**Rattus norvegicus Thap4, Peroxynitrite isomerase THAP4**

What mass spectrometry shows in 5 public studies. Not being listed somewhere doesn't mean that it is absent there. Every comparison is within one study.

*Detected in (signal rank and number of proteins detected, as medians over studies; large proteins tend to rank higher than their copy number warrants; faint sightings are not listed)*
- intestinal fluid: #280 of 480 (1 study)
- kidney tubules: #3100 of 5900 (1 study)
- kidney: #4100 of 7600 (2 studies, 3800 to 4500)

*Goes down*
- bile acid diet (1% w/w, 10 days) vs control diet [colonic epithelial cells isolated from male Wistar Munich rats]: 1.5× (n=5)